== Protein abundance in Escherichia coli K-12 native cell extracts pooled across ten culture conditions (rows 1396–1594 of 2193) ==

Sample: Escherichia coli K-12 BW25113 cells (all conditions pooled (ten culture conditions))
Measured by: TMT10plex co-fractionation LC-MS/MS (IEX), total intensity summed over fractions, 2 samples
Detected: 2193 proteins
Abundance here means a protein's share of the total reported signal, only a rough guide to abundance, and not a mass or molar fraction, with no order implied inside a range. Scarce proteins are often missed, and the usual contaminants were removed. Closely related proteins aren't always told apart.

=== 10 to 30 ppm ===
acpS (Holo-[acyl-carrier-protein] synthase) [P24224]
adhP (Alcohol dehydrogenase, propanol-preferring) [P39451]
aegA (Putative oxidoreductase AegA) [P37127]
agaV (N-acetylgalactosamine-specific phosphotransferase enzyme IIB component 2) [P42904]
amiC (N-acetylmuramoyl-L-alanine amidase AmiC) [P63883]
asnC (Regulatory protein AsnC) [P0ACI6]
bamD (Outer membrane protein assembly factor BamD) [P0AC02]
bioF (8-amino-7-oxononanoate synthase) [P12998]
bisC (Biotin sulfoxide reductase) [P20099]
btsR (Transcriptional regulatory protein BtsR) [P0AFT5]
chiA (Probable bifunctional chitinase/lysozyme) [P13656]
creB (Transcriptional regulatory protein CreB) [P08368]
cyoA (Cytochrome bo(3) ubiquinol oxidase subunit 2) [P0ABJ1]
dgoK (2-dehydro-3-deoxygalactonokinase) [P31459]
dhaK (PEP-dependent dihydroxyacetone kinase, dihydroxyacetone-binding subunit DhaK) [P76015]
dmsB (Anaerobic dimethyl sulfoxide reductase chain B) [P18776]
dnaC (Replicative helicase loader DnaC) [P0AEF0]
dnaE (DNA polymerase III subunit alpha) [P10443]
dpiA (Transcriptional regulatory protein DpiA) [P0AEF4]
flk (Flagellar regulator flk) [P15286]
frlR (Probable fructoselysine utilization operon transcriptional repressor) [P45544]
frmB (S-formylglutathione hydrolase FrmB) [P51025]
ggaR (HTH-type transcriptional regulator GgaR) [P0ACM5]
glaH (Glutarate 2-hydroxylase) [P76621]
glgS (Surface composition regulator) [P26649]
glpA (Anaerobic glycerol-3-phosphate dehydrogenase subunit A) [P0A9C0]
glrR (Transcriptional regulatory protein GlrR) [P0AFU4]
glsA1 (Glutaminase 1) [P77454]
greB (Transcription elongation factor GreB) [P30128]
gss (Bifunctional glutathionylspermidine synthetase/amidase) [P0AES0]
gyrA (DNA gyrase subunit A) [P0AES4]
hemA (Glutamyl-tRNA reductase) [P0A6X1]
hemF (Oxygen-dependent coproporphyrinogen-III oxidase) [P36553]
hexR (HTH-type transcriptional regulator HexR) [P46118]
hha (Hemolysin expression-modulating protein Hha) [P0ACE3]
hipA (Serine/threonine-protein kinase toxin HipA) [P23874]
hldD (ADP-L-glycero-D-manno-heptose-6-epimerase) [P67910]
hsdS (Type I restriction enzyme EcoKI specificity subunit) [P05719]
hybA (Hydrogenase-2 operon protein HybA) [P0AAJ8]
hypB (Hydrogenase maturation factor HypB) [P0AAN3]
hypD (Hydrogenase maturation factor HypD) [P24192]
lasT (Uncharacterized tRNA/rRNA methyltransferase LasT) [P37005]
lipB (Octanoyltransferase) [P60720]
malY (Protein MalY) [P23256]
metL (Bifunctional aspartokinase/homoserine dehydrogenase 2) [P00562]
metR (HTH-type transcriptional regulator MetR) [P0A9F9]
mnaT (L-amino acid N-acyltransferase MnaT) [P76112]
mnmA (tRNA-specific 2-thiouridylase MnmA) [P25745]
mobA (Molybdenum cofactor guanylyltransferase) [P32173]
mqo (Malate:quinone oxidoreductase) [P33940]
murI (Glutamate racemase) [P22634]
nagK (N-acetyl-D-glucosamine kinase) [P75959]
nanR (HTH-type transcriptional repressor NanR) [P0A8W0]
napB (Periplasmic nitrate reductase, electron transfer subunit) [P0ABL3]
narP (Nitrate/nitrite response regulator protein NarP) [P31802]
nfi (Endonuclease V) [P68739]
nirD (Nitrite reductase (NADH) small subunit) [P0A9I8]
nudB (Dihydroneopterin triphosphate diphosphatase) [P0AFC0]
nudG (CTP pyrophosphohydrolase) [P77788]
nudK (GDP-mannose pyrophosphatase) [P37128]
pabA (Aminodeoxychorismate synthase component 2) [P00903]
pal (Peptidoglycan-associated lipoprotein) [P0A912]
patZ (Peptidyl-lysine N-acetyltransferase PatZ) [P76594]
pbpG (D-alanyl-D-alanine endopeptidase) [P0AFI5]
pcm (Protein-L-isoaspartate O-methyltransferase) [P0A7A5]
phoQ (Sensor protein PhoQ) [P23837]
pncA (Nicotinamidase) [P21369]
pntA (NAD(P) transhydrogenase subunit alpha) [P07001]
priA (Replication restart protein PriA) [P17888]
purF (Amidophosphoribosyltransferase) [P0AG16]
pxpB (5-oxoprolinase subunit B) [P0AAV4]
queE (7-carboxy-7-deazaguanine synthase) [P64554]
racR (DNA-binding transcriptional repressor RacR) [P76062]
rbbA (Ribosome-associated ATPase) [P37624]
rbn (Ribonuclease BN) [P0A8V0]
rdgC (Recombination-associated protein RdgC) [P36767]
rdsA (Ribosomal RNA dihydrouridine synthase) [P37631]
relE (mRNA interferase toxin RelE) [P0C077]
rhlE (ATP-dependent RNA helicase RhlE) [P25888]
rihC (Non-specific ribonucleoside hydrolase RihC) [P22564]
rimL (Ribosomal-protein-serine acetyltransferase) [P13857]
rlmF (Ribosomal RNA large subunit methyltransferase F) [P75782]
rmuC (DNA recombination protein RmuC) [P0AG71]
rnpA (Ribonuclease P protein component) [P0A7Y8]
rpiB (Ribose-5-phosphate isomerase B) [P37351]
rpoE (ECF RNA polymerase sigma-E factor) [P0AGB6]
rtcB (RNA-splicing ligase RtcB) [P46850]
sdaA (L-serine dehydratase 1) [P16095]
secG (Protein-export membrane protein SecG) [P0AG99]
selB (Selenocysteine-specific elongation factor) [P14081]
sfsA (Sugar fermentation stimulation protein A) [P0A823]
sgcX (Putative aminopeptidase SgcX) [P39366]
sohB (Probable protease SohB) [P0AG14]
speA (Biosynthetic arginine decarboxylase) [P21170]
sufA (Iron-sulfur cluster assembly protein SufA) [P77667]
syd (Protein Syd) [P0A8U0]
tamB (Translocation and assembly module subunit TamB) [P39321]
tcdA (tRNA threonylcarbamoyladenosine dehydratase) [Q46927]
tonB (Protein TonB) [P02929]
torZ (Trimethylamine-N-oxide reductase 2) [P46923]
tus (DNA replication terminus site-binding protein) [P16525]
ubiC (Chorismate pyruvate-lyase) [P26602]
udk (Uridine kinase) [P0A8F4]
wzzB (Chain length determinant protein) [P76372]
xylG (Xylose import ATP-binding protein XylG) [P37388]
ybaV (Uncharacterized protein YbaV) [P0AAR8]
ybdL (Methionine aminotransferase) [P77806]
ybjI (5-amino-6-(5-phospho-D-ribitylamino)uracil phosphatase YbjI) [P75809]
ycjQ (D-guloside 3-dehydrogenase) [P76043]
ycjW (Uncharacterized HTH-type transcriptional regulator YcjW) [P77615]
ycjX (Ras-like GTPase YcjX) [P76046]
yeaH (UPF0229 protein YeaH) [P76235]
yeeN (Probable transcriptional regulatory protein YeeN) [P0A8A2]
yeiE (Uncharacterized HTH-type transcriptional regulator YeiE) [P0ACR4]
yfcH (Epimerase family protein YfcH) [P77775]
yfdX (Protein YfdX) [P76520]
yfeD (Uncharacterized protein YfeD) [P27238]
ygeK (Uncharacterized response regulatory protein YgeK) [Q46791]
ygeY (Uncharacterized protein YgeY) [P65807]
ygjH (tRNA-binding protein YgjH) [P42589]
yheO (Uncharacterized protein YheO) [P64624]
yibQ (Uncharacterized protein YibQ) [P37691]
yidB (Uncharacterized protein YidB) [P09996]
yidE (Putative transport protein YidE) [P60872]
yjbD (Uncharacterized protein YjbD) [P32685]
yjbQ (UPF0047 protein YjbQ) [P0AF48]
yjfP (Esterase YjfP) [P39298]
yjhG (D-xylonate dehydratase YjhG) [P39358]
yjiM (Putative dehydratase subunit YjiM) [P39384]
ykgF (Uncharacterized electron transport protein YkgF) [P77536]
yoaC (Uncharacterized protein YoaC) [P64490]
ytfE (Iron-sulfur cluster repair protein YtfE) [P69506]
zraP (Signaling pathway modulator ZraP) [P0AAA9]

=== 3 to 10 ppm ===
alkA (DNA-3-methyladenine glycosylase 2) [P04395]
amiA (N-acetylmuramoyl-L-alanine amidase AmiA) [P36548]
argA (Amino-acid acetyltransferase) [P0A6C5]
cysA (Sulfate/thiosulfate import ATP-binding protein CysA) [P16676]
dcyD (D-cysteine desulfhydrase) [P76316]
diaA (DnaA initiator-associating protein DiaA) [P66817]
envC (Murein hydrolase activator EnvC) [P37690]
fdhD (Sulfur carrier protein FdhD) [P32177]
fdhF (Formate dehydrogenase H) [P07658]
feaB (Phenylacetaldehyde dehydrogenase) [P80668]
glpE (Thiosulfate sulfurtransferase GlpE) [P0A6V5]
glsA2 (Glutaminase 2) [P0A6W0]
hdfR (HTH-type transcriptional regulator HdfR) [P0A8R9]
hemD (Uroporphyrinogen-III synthase) [P09126]
hfq (RNA-binding protein Hfq) [P0A6X3]
hipB (Antitoxin HipB) [P23873]
holC (DNA polymerase III subunit chi) [P28905]
hybO (Hydrogenase-2 small chain) [P69741]
hycF (Formate hydrogenlyase subunit 6) [P16432]
livF (High-affinity branched-chain amino acid transport ATP-binding protein LivF) [P22731]
macA (Macrolide export protein MacA) [P75830]
malZ (Maltodextrin glucosidase) [P21517]
menE (2-succinylbenzoate--CoA ligase) [P37353]
menF (Isochorismate synthase MenF) [P38051]
mlaB (Intermembrane phospholipid transport system binding protein MlaB) [P64602]
mnmE (tRNA modification GTPase MnmE) [P25522]
mpl (UDP-N-acetylmuramate--L-alanyl-gamma-D-glutamyl-meso-2,6-diaminoheptandioate ligase) [P37773]
murG (UDP-N-acetylglucosamine--N-acetylmuramyl-(pentapeptide) pyrophosphoryl-undecaprenol N-acetylglucosamine transferase) [P17443]
mutL (DNA mismatch repair protein MutL) [P23367]
nrdE (Ribonucleoside-diphosphate reductase 2 subunit alpha) [P39452]
nth (Endonuclease III) [P0AB83]
ompF (Outer membrane porin F) [P02931]
patA (Putrescine aminotransferase) [P42588]
priB (Replication restart protein PriB) [P07013]
proV (Glycine betaine/proline betaine transport system ATP-binding protein ProV) [P14175]
puuE (4-aminobutyrate aminotransferase PuuE) [P50457]
puuR (HTH-type transcriptional regulator PuuR) [P0A9U6]
queA (S-adenosylmethionine:tRNA ribosyltransferase-isomerase) [P0A7F9]
rcsD (Phosphotransferase RcsD) [P39838]
rihA (Pyrimidine-specific ribonucleoside hydrolase RihA) [P41409]
rimO (Ribosomal protein uS12 methylthiotransferase RimO) [P0AEI4]
rlmG (Ribosomal RNA large subunit methyltransferase G) [P42596]
rluC (Ribosomal large subunit pseudouridine synthase C) [P0AA39]
rmf (Ribosome modulation factor) [P0AFW2]
sgcQ (Putative sgc region protein SgcQ) [P39364]
sixA (Phosphohistidine phosphatase SixA) [P76502]
slmA (Nucleoid occlusion factor SlmA) [P0C093]
tatE (Sec-independent protein translocase protein TatE) [P0A843]
tdcD (Propionate kinase) [P11868]
truA (tRNA pseudouridine synthase A) [P07649]
uidA (Beta-glucuronidase) [P05804]
ulaB (Ascorbate-specific PTS system EIIB component) [P69822]
yafC (Uncharacterized HTH-type transcriptional regulator YafC) [P30864]
ybaA (Uncharacterized protein YbaA) [P0AAQ6]
ybgC (Acyl-CoA thioester hydrolase YbgC) [P0A8Z3]
ydgA (Protein YdgA) [P77804]
yejG (Uncharacterized protein YejG) [P0AD21]
ygaP (Thiosulfate sulfurtransferase YgaP) [P55734]
ygfK (Putative oxidoreductase YgfK) [Q46811]
ygiC (Putative acid--amine ligase YgiC) [P0ADT5]
ygiF (Inorganic triphosphatase) [P30871]
yiaO (2,3-diketo-L-gulonate-binding periplasmic protein YiaO) [P37676]
yihT (Sulfofructosephosphate aldolase) [P32141]
ynaE/ydfK (Uncharacterized protein YnaE) [P76073]
ypdB (Transcriptional regulatory protein YpdB) [P0AE39]
yqcC (Uncharacterized protein YqcC) [Q46919]